== LacCer 18:1;O2/18:0 ==

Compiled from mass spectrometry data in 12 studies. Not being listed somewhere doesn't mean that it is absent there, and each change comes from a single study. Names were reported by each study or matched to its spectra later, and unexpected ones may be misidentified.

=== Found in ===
• liver (Mus musculus) — 3 studies
• blood plasma (Canis lupus familiaris) — 1 study
• blood plasma (Homo sapiens) — 1 study
• dermal fibroblasts (Homo sapiens) — 1 study
• iPSC-derived microglia (Homo sapiens) — 1 study
• HEK293 cells (Homo sapiens) — 1 study
• liver tumor (Mus musculus) — 1 study
• cortical neurons (Mus musculus) — 1 study
• retina (Mus musculus) — 1 study
• choroid/RPE (Mus musculus) — 1 study
• paw skin (Mus musculus) — 1 study
• cortex (Mus musculus) — 1 study

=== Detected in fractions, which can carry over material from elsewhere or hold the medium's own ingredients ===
• corpus luteum, lipid droplets (Bos taurus) — 1 study

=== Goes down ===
• liver of Ldlr-/- mice fed a high-fat diet | trans vs cis unsaturated high-fat diet | 2.1× (n=9)